Proteins co-purifying with HA-tagged chloroplast ribosomes versus untagged control in Chlamydomonas reinhardtii after 15 min at 40 °C

In this Chlamydomonas reinhardtii strain, the chloroplast ribosomal protein uL5c carries a triple HA tag, so chloroplast ribosomes can be purified on anti-HA beads. Cells were shifted to 40 °C for 15 minutes, a non-lethal heat stress, and then crosslinked with formaldehyde before lysis. An untagged strain given the same heat treatment provides the background of proteins that bind the beads on their own.

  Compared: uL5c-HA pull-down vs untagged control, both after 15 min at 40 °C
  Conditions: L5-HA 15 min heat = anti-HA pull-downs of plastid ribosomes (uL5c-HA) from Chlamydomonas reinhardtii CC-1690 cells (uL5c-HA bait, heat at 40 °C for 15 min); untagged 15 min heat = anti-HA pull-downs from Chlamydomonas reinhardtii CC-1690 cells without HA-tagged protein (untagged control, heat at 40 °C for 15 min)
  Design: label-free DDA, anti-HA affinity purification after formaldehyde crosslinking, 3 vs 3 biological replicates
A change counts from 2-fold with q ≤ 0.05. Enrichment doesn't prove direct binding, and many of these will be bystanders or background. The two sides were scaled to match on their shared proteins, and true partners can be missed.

Of 1474 proteins tested, 330 were enriched.

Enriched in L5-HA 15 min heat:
Uncharacterized protein (CHLRE_14g611200v5): 70×, 3/3 agree; Uncharacterized protein (CHLRE_01g047800v5): 51×, 3/3 agree; glutamate--tRNA ligase (CHLRE_07g313700v5): 48×, 3/3 agree; valine--tRNA ligase (CHLRE_07g350500v5): 39×, 3/3 agree; CBM20 domain-containing protein (CHLRE_17g719900v5): 38×, 3/3 agree; Cre07.g341600.t1.2: 31×, 3/3 agree; Flavodoxin-like domain-containing protein (CHLRE_16g691800v5): 27×, 3/3 agree; Uncharacterized protein (CHLRE_17g712300v5): 24×, 3/3 agree; Large ribosomal subunit protein uL22c (ERY2): 24×, 3/3 agree; Cre02.g087700.t1.2: 23×, 3/3 agree; G domain-containing protein (CHLRE_14g616600v5): 23×, 3/3 agree; amidophosphoribosyltransferase (CHLRE_05g234638v5): 22×, 3/3 agree; sulfate adenylyltransferase (CHLRE_03g203850v5): 21×, 3/3 agree; Cre02.g085450.t1.2: 20×, 3/3 agree; Cre12.g509650.t1.2: 20×, 3/3 agree; Mg-protoporphyrin IX chelatase (CHLRE_12g510800v5): 19×, 3/3 agree; starch synthase (CHLRE_06g282000v5): 19×, 3/3 agree; plant cystathionine gamma-synthase (CHLRE_03g144627v5): 19×, 3/3 agree.
Alanine--tRNA ligase (CHLRE_08g368900v5): 18×, 3/3 agree; glycine--tRNA ligase (CHLRE_10g433000v5): 18×, 3/3 agree; Protein translocase subunit SecA (CHLRE_12g517900v5): 17×, 3/3 agree; Uncharacterized protein (CHLRE_07g319300v5): 17×, 3/3 agree; Uncharacterized protein (CHLRE_12g528700v5): 16×, 3/3 agree; Uncharacterized protein (CHLRE_11g481500v5): 16×, 3/3 agree; DUF2470 domain-containing protein (CHLRE_02g098250v5): 16×, 3/3 agree; 1-deoxy-D-xylulose-5-phosphate reductoisomerase (CHLRE_12g546050v5): 16×, 3/3 agree; Pyruvate dehydrogenase E1 component subunit alpha (CHLRE_02g099850v5): 16×, 3/3 agree; Uncharacterized protein (CHLRE_07g314650v5): 16×, 3/3 agree; Peptidase M16C associated domain-containing protein (CHLRE_01g020918v5): 16×, 3/3 agree; Zeta-carotene desaturase (CHLRE_07g314150v5): 15×, 3/3 agree; Uncharacterized protein (CHLRE_06g299000v5): 15×, 3/3 agree; Uncharacterized protein (CHLRE_12g507550v5): 14×, 3/3 agree; Cysteine synthase (CHLRE_16g685550v5): 14×, 3/3 agree; transketolase (CHLRE_02g080200v5): 14×, 3/3 agree; MGS-like domain-containing protein (CHLRE_12g537581v5): 13×, 3/3 agree; Lysine--tRNA ligase (CHLRE_06g296250v5): 13×, 3/3 agree.
threonine synthase (CHLRE_10g451900v5): 13×, 3/3 agree; peptidylprolyl isomerase (CHLRE_01g012150v5): 13×, 3/3 agree; Uncharacterized protein (CHLRE_17g723250v5): 13×, 3/3 agree; Cre06.g252650.t1.2: 13×, 3/3 agree; signal-recognition-particle GTPase (CHLRE_11g479750v5): 13×, 3/3 agree; alcohol dehydrogenase (CHLRE_17g746997v5): 12×, 3/3 agree; 2-isopropylmalate synthase (CHLRE_06g258733v5): 12×, 3/3 agree; glutamate synthase (NADH) (CHLRE_13g592200v5): 12×, 3/3 agree; indole-3-glycerol-phosphate synthase (CHLRE_13g602350v5): 12×, 3/3 agree; aspartate kinase (CHLRE_10g458500v5): 12×, 3/3 agree; Uncharacterized protein (CHLRE_13g581650v5): 12×, 3/3 agree; Clp R domain-containing protein (CHLRE_02g090850v5): 12×, 3/3 agree; aspartate-semialdehyde dehydrogenase (CHLRE_09g389689v5): 12×, 3/3 agree; Serine hydroxymethyltransferase (CHLRE_09g411900v5): 12×, 3/3 agree; phenylalanine--tRNA ligase (CHLRE_02g079600v5): 12×, 3/3 agree; ArsA/GET3 Anion-transporting ATPase-like domain-containing protein (CHLRE_05g245158v5): 11×, 3/3 agree; tRNA ligase phosphodiesterase domain-containing protein (CHLRE_07g352800v5): 11×, 3/3 agree; Alpha-1,4 glucan phosphorylase (CHLRE_12g552200v5): 11×, 3/3 agree.
Uroporphyrinogen decarboxylase (CHLRE_11g467700v5): 11×, 3/3 agree; Phospho-2-dehydro-3-deoxyheptonate aldolase (CHLRE_17g726750v5): 11×, 3/3 agree; Uncharacterized protein (CHLRE_14g617450v5): 11×, 3/3 agree; Starch synthase, chloroplastic/amyloplastic (CHLRE_17g721500v5): 11×, 3/3 agree; NAD-dependent epimerase/dehydratase domain-containing protein (CHLRE_10g440050v5): 11×, 3/3 agree; Cre-1.g2717058.t1.p1: 10×, 3/3 agree; Uncharacterized protein (CHLRE_02g142206v5): 10×, 3/3 agree; Phosphoglycerate dehydrogenase (CHLRE_07g344400v5): 10×, 3/3 agree; Ribulose-phosphate 3-epimerase (CHLRE_12g511900v5): 10×, 3/3 agree; 4-hydroxy-tetrahydrodipicolinate reductase (CHLRE_14g627850v5): 10×, 3/3 agree; NADP-dependent oxidoreductase domain-containing protein (CHLRE_12g518900v5): 9.8×, 3/3 agree; Transaldolase (CHLRE_01g032650v5): 9.7×, 3/3 agree; CBS domain-containing protein (CHLRE_02g095077v5): 9.6×, 3/3 agree; Uncharacterized protein (CHLRE_06g250100v5): 9.5×, 3/3 agree; Phosphoserine aminotransferase (CHLRE_07g331550v5): 9.5×, 3/3 agree; Uncharacterized protein (CHLRE_06g259100v5): 9.4×, 3/3 agree; ribose-phosphate diphosphokinase (CHLRE_08g378850v5): 9.4×, 3/3 agree; acetate--CoA ligase (CHLRE_01g055408v5): 9.4×, 3/3 agree.
Polyprotein of EF-Ts, chloroplastic (PETs): 9.3×, 3/3 agree; Glutamate-1-semialdehyde 2,1-aminomutase, chloroplastic (GSA): 9.2×, 3/3 agree; Uroporphyrinogen-III synthase (CHLRE_09g409100v5): 9.2×, 3/3 agree; 1,4-alpha-glucan branching enzyme (CHLRE_10g444700v5): 9.1×, 3/3 agree; Uncharacterized protein (CHLRE_06g264350v5): 8.9×, 3/3 agree; Uncharacterized protein (CHLRE_12g492350v5): 8.9×, 3/3 agree; Cre12.g514850.t1.2: 8.9×, 3/3 agree; PDZ domain-containing protein (CHLRE_12g498500v5): 8.8×, 3/3 agree; Uncharacterized protein (CHLRE_01g054850v5): 8.7×, 3/3 agree; peptidylprolyl isomerase (CHLRE_01g001750v5): 8.7×, 3/3 agree; 4-hydroxy-3-methylbut-2-en-1-yl diphosphate synthase (ferredoxin), chloroplastic (CHLRE_12g490350v5): 8.5×, 3/3 agree; Elongation factor G, chloroplastic (CHLRE_02g076250v5): 8.3×, 3/3 agree; magnesium-protoporphyrin IX monomethyl ester (oxidative) cyclase (CHLRE_12g510050v5): 8.2×, 3/3 agree; Uncharacterized protein (CHLRE_07g333150v5): 8.2×, 3/3 agree; phosphoribosylformylglycinamidine synthase (CHLRE_08g364800v5): 8.2×, 3/3 agree; Uncharacterized protein (CHLRE_01g061077v5): 8.1×, 3/3 agree; Cre-1.g2717059.t1.p1: 8.1×, 3/3 agree; Magnesium-protoporphyrin IX monomethyl ester [oxidative] cyclase 1, chloroplastic (CRD1): 8×, 3/3 agree.
Uncharacterized protein (CHLRE_08g365692v5): 8×, 3/3 agree; Uncharacterized protein (CHLRE_03g182450v5): 7.9×, 3/3 agree; 4-hydroxy-3-methylbut-2-enyl diphosphate reductase (CHLRE_08g372950v5): 7.9×, 3/3 agree; CoA carboxyltransferase N-terminal domain-containing protein (CHLRE_12g484000v5): 7.8×, 3/3 agree; 3-oxoacyl-[acyl-carrier-protein] synthase (CHLRE_11g467723v5): 7.8×, 3/3 agree; FAD-binding FR-type domain-containing protein (CHLRE_01g000350v5): 7.8×, 3/3 agree; Transcriptional regulatory protein (CHLRE_02g097550v5): 7.7×, 3/3 agree; Translation initiation factor IF-3 (CHLRE_01g001550v5): 7.7×, 3/3 agree; Phosphofructokinase domain-containing protein (CHLRE_12g553250v5): 7.5×, 3/3 agree; MIP18 family-like domain-containing protein (CHLRE_01g045902v5): 7.5×, 3/3 agree; threonine--tRNA ligase (CHLRE_10g421600v5): 7.5×, 3/3 agree; anthranilate synthase (CHLRE_06g306601v5): 7.2×, 3/3 agree; Chlorophyll a-b binding protein, chloroplastic (CHLRE_07g344950v5): 7.2×, 3/3 agree; EF-hand domain-containing protein (CHLRE_01g016300v5): 7.1×, 3/3 agree; Uncharacterized protein (CHLRE_14g630847v5): 7.1×, 3/3 agree; ATP-dependent Clp protease proteolytic subunit (CHLRE_12g486100v5): 7.1×, 3/3 agree; Uncharacterized protein (CHLRE_17g701700v5): 7.1×, 3/3 agree; Cre-1.g2716998.t1.p1: 7×, 3/3 agree.
2-C-methyl-D-erythritol 2,4-cyclodiphosphate synthase (CHLRE_12g503550v5): 7×, 3/3 agree; Aconitase/3-isopropylmalate dehydratase large subunit alpha/beta/alpha domain-containing protein (CHLRE_01g004500v5): 6.9×, 3/3 agree; Uncharacterized protein (CHLRE_12g513950v5): 6.8×, 3/3 agree; Fatty acid photodecarboxylase, chloroplastic (FAP): 6.8×, 3/3 agree; magnesium chelatase (CHLRE_07g325500v5): 6.8×, 3/3 agree; ATP phosphoribosyltransferase (CHLRE_09g410650v5): 6.7×, 3/3 agree; phosphoribosylamine--glycine ligase (CHLRE_18g749497v5): 6.7×, 3/3 agree; Translation initiation factor IF-2, chloroplastic (CHLRE_07g341850v5): 6.7×, 3/3 agree; Large ribosomal subunit protein uL18c (CHLRE_01g052100v5): 6.6×, 3/3 agree; 3-hydroxyacyl-[acyl-carrier-protein] dehydratase (CHLRE_03g208050v5): 6.6×, 3/3 agree; Phosphoglycerate dehydrogenase (CHLRE_07g344550v5): 6.6×, 3/3 agree; Large ribosomal subunit protein uL4c (CHLRE_11g479500v5): 6.5×, 3/3 agree; Uncharacterized protein (CHLRE_06g278211v5): 6.5×, 3/3 agree; Uncharacterized protein (CHLRE_10g421200v5): 6.5×, 3/3 agree; thioredoxin-dependent peroxiredoxin (CHLRE_10g422300v5): 6.5×, 3/3 agree; Uncharacterized protein (CHLRE_06g255100v5): 6.5×, 3/3 agree; Uncharacterized protein (CHLRE_06g261800v5): 6.4×, 3/3 agree; Cre10.g452800.t1.2: 6.4×, 3/3 agree.
diaminopimelate decarboxylase (CHLRE_01g050100v5): 6.4×, 3/3 agree; Uncharacterized protein (CHLRE_10g462950v5): 6.3×, 3/3 agree; Biotin carboxylase (CHLRE_08g359350v5): 6.3×, 3/3 agree; Acetohydroxy-acid reductoisomerase (CHLRE_10g434750v5): 6.3×, 3/3 agree; Acetolactate synthase (CHLRE_09g386758v5): 6.2×, 3/3 agree; MEKHLA domain-containing protein (CHLRE_03g186000v5): 6.2×, 3/3 agree; DEAD box RNA helicase (CHLRE_01g033832v5): 6.1×, 3/3 agree; FAD-binding FR-type domain-containing protein (CHLRE_09g401515v5): 6.1×, 3/3 agree; Obg-like ATPase 1 (CHLRE_13g562150v5): 6.1×, 3/3 agree; Cre-1.g2717054.t1.p1: 6.1×, 3/3 agree; Uncharacterized protein (CHLRE_03g200250v5): 6×, 3/3 agree; Uncharacterized protein (CHLRE_02g091550v5): 5.9×, 3/3 agree; Cre06.g257601.t1.2: 5.8×, 3/3 agree; Large ribosomal subunit protein bL9c (CHLRE_12g556050v5): 5.8×, 3/3 agree; Mg-protoporphyrin IX chelatase (CHLRE_06g306300v5): 5.8×, 3/3 agree; phosphoribosylaminoimidazole carboxylase (CHLRE_12g503300v5): 5.8×, 3/3 agree; Phosphoribosylaminoimidazole-succinocarboxamide synthase, chloroplastic (CHLRE_03g202113v5): 5.7×, 3/3 agree; Thioredoxin domain-containing protein (CHLRE_14g624201v5): 5.7×, 3/3 agree.
Cre-1.g2716979.t1.p1: 5.7×, 3/3 agree; RNA helicase (CHLRE_17g727700v5): 5.7×, 3/3 agree; ATP-dependent Clp protease proteolytic subunit (CHLRE_06g299650v5): 5.7×, 3/3 agree; Cre09.g394750.t1.2: 5.7×, 3/3 agree; Cre06.g307500.t1.1: 5.7×, 3/3 agree; 3-isopropylmalate dehydrogenase (CHLRE_07g325400v5): 5.6×, 3/3 agree; Phosphoglycerate kinase (CHLRE_11g467770v5): 5.6×, 3/3 agree; Uncharacterized protein (CHLRE_12g517150v5): 5.6×, 3/3 agree; 6-phosphogluconate dehydrogenase, decarboxylating (CHLRE_12g526800v5): 5.6×, 3/3 agree; dihydroxy-acid dehydratase (CHLRE_03g206600v5): 5.6×, 3/3 agree; GST N-terminal domain-containing protein (CHLRE_06g261500v5): 5.5×, 3/3 agree; Cre07.g356350.t1.1: 5.5×, 3/3 agree; pyruvate dehydrogenase (acetyl-transferring) (CHLRE_03g194200v5): 5.5×, 3/3 agree; GUN4-like domain-containing protein (CHLRE_05g246800v5): 5.5×, 3/3 agree; Cre11.g467573.t1.1: 5.4×, 3/3 agree; 4-hydroxy-tetrahydrodipicolinate synthase (CHLRE_02g107300v5): 5.4×, 3/3 agree; Mg-protoporphyrin IX chelatase (CHLRE_05g242000v5): 5.4×, 3/3 agree; Uncharacterized protein (CHLRE_17g734450v5): 5.3×, 3/3 agree.
Cre02.g073550.t1.2: 5.3×, 3/3 agree; Divinyl chlorophyllide a 8-vinyl-reductase, chloroplastic (CHLRE_01g042800v5): 5.3×, 3/3 agree; ACT domain-containing protein (CHLRE_18g749447v5): 5.3×, 3/3 agree; Cre04.g229300.t1.1: 5.2×, 3/3 agree; Ribosome-recycling factor, chloroplastic (CHLRE_03g156050v5): 5.2×, 3/3 agree; Cre-1.g2717012.t1.p1: 5.2×, 3/3 agree; Dihydrolipoyl dehydrogenase (CHLRE_01g016514v5): 5.1×, 3/3 agree; Carbamoyl phosphate synthase arginine-specific large chain, chloroplastic (CHLRE_08g358580v5): 5.1×, 3/3 agree; Glucose-1-phosphate adenylyltransferase (CHLRE_13g567950v5): 5×, 3/3 agree; Cre12.g522950.t1.2: 5×, 3/3 agree; formate C-acetyltransferase (CHLRE_01g044800v5): 5×, 3/3 agree; ribose-5-phosphate isomerase (CHLRE_03g187450v5): 5×, 3/3 agree; TRAM domain-containing protein (CHLRE_12g501100v5): 4.9×, 3/3 agree; CobW C-terminal domain-containing protein (CHLRE_16g692901v5): 4.9×, 3/3 agree; SAP domain-containing protein (CHLRE_15g635650v5): 4.9×, 3/3 agree; Cre-1.g2716993.t1.p1: 4.8×, 3/3 agree; Uncharacterized protein (CHLRE_12g520600v5): 4.8×, 3/3 agree; Cre-1.g2717015.t1.p1: 4.7×, 3/3 agree.
Malonyl-CoA:ACP transacylase (MAT) domain-containing protein (CHLRE_14g621650v5): 4.6×, 3/3 agree; Carbamoyl phosphate synthase arginine-specific small chain (CHLRE_06g308500v5): 4.6×, 3/3 agree; Uncharacterized protein (CHLRE_06g294950v5): 4.5×, 3/3 agree; Rieske-like [2Fe-2S] domain-containing protein (CHLRE_09g395650v5): 4.5×, 3/3 agree; Uncharacterized protein (CHLRE_16g659950v5): 4.4×, 3/3 agree; 3-oxoacyl-[acyl-carrier-protein] reductase (CHLRE_03g172000v5): 4.4×, 3/3 agree; 4a-hydroxytetrahydrobiopterin dehydratase (CHLRE_01g049000v5): 4.4×, 3/3 agree; Uncharacterized protein (CHLRE_06g280650v5): 4.4×, 3/3 agree; Uncharacterized protein (CHLRE_06g300800v5): 4.3×, 3/3 agree; Cre10.g435800.t1.2: 4.3×, 3/3 agree; Uncharacterized protein (CHLRE_01g004450v5): 4.3×, 3/3 agree; Cre12.g507650.t2.1: 4.3×, 3/3 agree; Large ribosomal subunit protein bL17c (CHLRE_02g108850v5): 4.2×, 3/3 agree; Uncharacterized protein (CHLRE_06g281800v5): 4.2×, 3/3 agree; 6-phosphogluconolactonase (CHLRE_01g034400v5): 4.2×, 3/3 agree; diaminopimelate epimerase (CHLRE_05g237400v5): 4.2×, 3/3 agree; Glutaredoxin-dependent peroxiredoxin (CHLRE_01g014350v5): 4.2×, 3/3 agree; Peptidyl-prolyl cis-trans isomerase (CHLRE_12g495951v5): 4.2×, 3/3 agree.
Uncharacterized protein (CHLRE_16g673729v5): 4.2×, 3/3 agree; Chloroplast vesicle-inducing protein in plastids 1 (CHLRE_13g583550v5): 4×, 3/3 agree; Uncharacterized protein (CHLRE_12g490500v5): 4×, 3/3 agree; glucose-6-phosphate 1-epimerase (CHLRE_16g677450v5): 4×, 3/3 agree; Large ribosomal subunit protein uL15/eL18 domain-containing protein (CHLRE_14g612450v5): 3.9×, 3/3 agree; Cre-1.g2717008.t1.p1: 3.9×, 3/3 agree; Sigma 54 modulation/S30EA ribosomal protein C-terminal domain-containing protein (CHLRE_05g237450v5): 3.9×, 3/3 agree; Cre09.g387800.t1.2: 3.9×, 3/3 agree; Glucose-6-phosphate 1-dehydrogenase (CHLRE_08g378150v5): 3.9×, 3/3 agree; Porphobilinogen deaminase, chloroplastic (CHLRE_16g663900v5): 3.8×, 3/3 agree; Cre-1.g2717055.t1.p1: 3.8×, 3/3 agree; 30S ribosomal protein 3, chloroplastic (CHLRE_02g083950v5): 3.8×, 3/3 agree; Large ribosomal subunit protein uL6 alpha-beta domain-containing protein (CHLRE_09g415950v5): 3.8×, 3/3 agree; Cre03.g194850.t1.2: 3.8×, 3/3 agree; Probable N-acetyl-gamma-glutamyl-phosphate reductase, chloroplastic (CHLRE_03g146187v5): 3.8×, 3/3 agree; Dihydrolipoamide acetyltransferase component of pyruvate dehydrogenase complex (CHLRE_03g158900v5): 3.8×, 3/3 agree; Uncharacterized protein (CHLRE_06g259850v5): 3.8×, 3/3 agree; NmrA-like domain-containing protein (CHLRE_02g142146v5): 3.7×, 3/3 agree.
Cre09.g396300.t1.2: 3.6×, 3/3 agree; Clp R domain-containing protein (CHLRE_43g760497v5): 3.6×, 3/3 agree; Cre09.g410700.t1.2: 3.6×, 3/3 agree; Uncharacterized protein (CHLRE_02g093650v5): 3.6×, 3/3 agree; Uncharacterized protein (CHLRE_05g233305v5): 3.5×, 3/3 agree; Ribosomal protein (CHLRE_02g088900v5): 3.5×, 3/3 agree; RNA-editing substrate-binding complex 6 protein domain-containing protein (CHLRE_09g386200v5): 3.5×, 3/3 agree; Uncharacterized protein (CHLRE_06g272850v5): 3.4×, 3/3 agree; Aspartate aminotransferase (CHLRE_02g097900v5): 3.4×, 3/3 agree; Uncharacterized protein (CHLRE_07g339700v5): 3.4×, 3/3 agree; NAD(P)-binding domain-containing protein (CHLRE_13g608000v5): 3.4×, 3/3 agree; Biotin carboxyl carrier protein of acetyl-CoA carboxylase (CHLRE_17g715250v5): 3.3×, 3/3 agree; SRCR domain-containing protein (CHLRE_04g231222v5): 3.3×, 3/3 agree; NAD(P)-binding domain-containing protein (CHLRE_06g300700v5): 3.3×, 3/3 agree; acetylglutamate kinase (CHLRE_01g015000v5): 3.3×, 3/3 agree; Uncharacterized protein (CHLRE_10g436650v5): 3.2×, 3/3 agree; adenylate kinase (CHLRE_12g494850v5): 3.2×, 3/3 agree; UspA domain-containing protein (CHLRE_15g638400v5): 3×, 3/3 agree.
Glucosamine/galactosamine-6-phosphate isomerase domain-containing protein (CHLRE_08g370650v5): 3×, 3/3 agree; NAD(P) transhydrogenase, mitochondrial (CHLRE_01g054500v5): 3×, 3/3 agree; acetyl-CoA carboxytransferase (CHLRE_12g519100v5): 3×, 3/3 agree; Uncharacterized protein (CHLRE_16g651550v5): 2.9×, 3/3 agree; AAA+ ATPase domain-containing protein (CHLRE_17g720050v5): 2.9×, 3/3 agree; Thiamine thiazole synthase, chloroplastic (THI1): 2.8×, 3/3 agree; Large ribosomal subunit protein uL3c (CHLRE_48g761197v5): 2.7×, 3/3 agree; Uncharacterized protein (CHLRE_09g411200v5): 2.4×, 3/3 agree; Uncharacterized protein (CHLRE_13g562850v5): 2.3×, 3/3 agree.

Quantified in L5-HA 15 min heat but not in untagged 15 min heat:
Rhodanese domain-containing protein (CHLRE_13g602650v5): 3/3 replicates; DUF1995 domain-containing protein (CHLRE_03g184550v5): 3/3 replicates; anthranilate phosphoribosyltransferase (CHLRE_10g429150v5): 3/3 replicates; CMP/dCMP-type deaminase domain-containing protein (CHLRE_12g555951v5): 3/3 replicates; Uncharacterized protein (CHLRE_11g468050v5): 3/3 replicates; Cre07.g334800.t2.1: 3/3 replicates; NAD(P)-binding domain-containing protein (CHLRE_03g181250v5): 3/3 replicates; Uncharacterized protein (CHLRE_16g683147v5): 3/3 replicates; Cysteine synthase (CHLRE_03g172850v5): 3/3 replicates; DUF7148 domain-containing protein (CHLRE_03g189350v5): 3/3 replicates; rRNA methyltransferase 1, mitochondrial (CHLRE_13g566150v5): 3/3 replicates; Uncharacterized protein (CHLRE_02g103400v5): 3/3 replicates.
Uncharacterized protein (CHLRE_07g349300v5): 3/3 replicates; Uroporphyrinogen decarboxylase (CHLRE_02g076300v5): 3/3 replicates; Glycosyl hydrolase family 13 catalytic domain-containing protein (CHLRE_17g698850v5): 3/3 replicates; CBM20 domain-containing protein (CHLRE_06g269650v5): 3/3 replicates; 3-dehydroquinate synthase, chloroplastic (CHLRE_08g368950v5): 3/3 replicates; Uncharacterized protein (CHLRE_03g156500v5): 3/3 replicates; SET domain-containing protein (CHLRE_13g581900v5): 3/3 replicates; S-adenosylmethionine-dependent methyltransferase domain-containing protein (CHLRE_09g407900v5): 3/3 replicates; Uncharacterized protein (CHLRE_01g027150v5): 3/3 replicates; CR027 protein (CHLRE_03g170800v5): 3/3 replicates; Uncharacterized protein (CHLRE_09g395600v5): 3/3 replicates; SHSP domain-containing protein (CHLRE_14g617400v5): 3/3 replicates.
Uncharacterized protein (CHLRE_17g744997v5): 3/3 replicates; Uncharacterized protein (CHLRE_12g554103v5): 3/3 replicates; Uncharacterized protein (CHLRE_09g400550v5): 3/3 replicates; S1 motif domain-containing protein (CHLRE_03g148950v5): 3/3 replicates; Uncharacterized protein (CHLRE_06g287050v5): 3/3 replicates; ABC transporter domain-containing protein (CHLRE_06g265100v5): 3/3 replicates; Glutamate--cysteine ligase (CHLRE_02g077100v5): 3/3 replicates; ATP-dependent Clp protease proteolytic subunit (CHLRE_16g682900v5): 3/3 replicates; Uncharacterized protein (CHLRE_03g151000v5): 3/3 replicates; Uncharacterized protein (CHLRE_07g315400v5): 3/3 replicates; STAS domain-containing protein (CHLRE_09g401293v5): 3/3 replicates; Cre01.g052250.t1.2: 3/3 replicates.
RAP domain-containing protein (CHLRE_15g639650v5): 3/3 replicates; Tr-type G domain-containing protein (CHLRE_01g006150v5): 3/3 replicates; Uncharacterized protein (CHLRE_12g519550v5): 3/3 replicates; Uncharacterized protein (CHLRE_13g576760v5): 3/3 replicates; Sucrose phosphatase-like domain-containing protein (CHLRE_36g759647v5): 3/3 replicates; Cre02.g095092.t1.1: 3/3 replicates; Phosphoribosyl-AMP cyclohydrolase domain-containing protein (CHLRE_13g576650v5): 3/3 replicates; CREG-like beta-barrel domain-containing protein (CHLRE_12g520200v5): 3/3 replicates; Dihydrodipicolinate reductase N-terminal domain-containing protein (CHLRE_16g656300v5): 3/3 replicates; SET domain-containing protein (CHLRE_07g334250v5): 3/3 replicates; Rubisco LSMT substrate-binding domain-containing protein (CHLRE_12g524500v5): 3/3 replicates; Uncharacterized protein (CHLRE_06g288800v5): 3/3 replicates.
Translation initiation factor IF-1, chloroplastic (CHLRE_04g218700v5): 3/3 replicates; isoamylase (CHLRE_03g155001v5): 3/3 replicates; cysteine--tRNA ligase (CHLRE_01g069472v5): 3/3 replicates; ADP-ribosyl cyclase/cyclic ADP-ribose hydrolase (CHLRE_01g049132v5): 3/3 replicates; Uncharacterized protein (CHLRE_06g308600v5): 3/3 replicates; Rhodanese domain-containing protein (CHLRE_01g003550v5): 3/3 replicates; Peptidyl-prolyl cis-trans isomerase (CHLRE_07g350400v5): 3/3 replicates; Chlorophyll b reductase (CHLRE_14g608800v5): 3/3 replicates; tryptophan--tRNA ligase (CHLRE_05g238322v5): 3/3 replicates; Arginine biosynthesis bifunctional protein ArgJ, chloroplastic (CHLRE_16g694850v5): 3/3 replicates; Uncharacterized protein (CHLRE_18g748397v5): 3/3 replicates; ACT domain-containing protein (CHLRE_10g430450v5): 3/3 replicates.
AAA+ ATPase domain-containing protein (CHLRE_16g676850v5): 3/3 replicates; SAM-dependent MTase RsmB/NOP-type domain-containing protein (CHLRE_50g761447v5): 3/3 replicates; Uncharacterized protein (CHLRE_06g273050v5): 3/3 replicates; CYP97A5 (CHLRE_02g142266v5): 3/3 replicates; Plastocyanin, chloroplastic (PETE): 3/3 replicates; non-specific serine/threonine protein kinase (CHLRE_01g045600v5): 3/3 replicates; 3,4-dihydroxy-2-butanone-4-phosphate synthase (CHLRE_14g620350v5): 3/3 replicates; Uncharacterized protein (CHLRE_06g301650v5): 3/3 replicates; Uncharacterized protein (CHLRE_12g510000v5): 3/3 replicates; Tyrosine--tRNA ligase (CHLRE_13g606050v5): 3/3 replicates; Acyl carrier protein (CHLRE_13g577100v5): 3/3 replicates; Uncharacterized protein (CHLRE_02g086500v5): 3/3 replicates.
Histidinol dehydrogenase, chloroplastic (CHLRE_02g077350v5): 3/3 replicates; GTPase Der (CHLRE_16g658450v5): 3/3 replicates; Photolyase/cryptochrome alpha/beta domain-containing protein (CHLRE_13g586350v5): 3/3 replicates; serine O-acetyltransferase (CHLRE_17g713850v5): 3/3 replicates; YchJ-like middle NTF2-like domain-containing protein (CHLRE_09g389393v5): 3/3 replicates; Uncharacterized protein (CHLRE_04g213250v5): 3/3 replicates; PUA domain-containing protein (CHLRE_16g649400v5): 3/3 replicates; Methyltransferase domain-containing protein (CHLRE_06g259401v5): 3/3 replicates; 1,4-alpha-glucan branching enzyme (CHLRE_06g289850v5): 3/3 replicates; SET domain-containing protein (CHLRE_08g367350v5): 3/3 replicates; Prolyl 4-hydroxylase alpha subunit domain-containing protein (CHLRE_02g100050v5): 3/3 replicates; ABC transporter domain-containing protein (CHLRE_06g271850v5): 3/3 replicates.
Carbohydrate kinase PfkB domain-containing protein (CHLRE_01g045640v5): 3/3 replicates; Uncharacterized protein (CHLRE_02g143635v5): 3/3 replicates; Fibronectin type III-like domain-containing protein (CHLRE_03g200655v5): 3/3 replicates.

Several aminoacyl-tRNA ligases (glutamate, valine, alanine, glycine and tryptophan) are strongly enriched, consistent with tRNA charging near active chloroplast ribosomes. Enzymes of chlorophyll synthesis, Mg-protoporphyrin IX chelatase and divinyl chlorophyllide reductase, are also enriched, along with the ribosomal protein uL22c and SecA.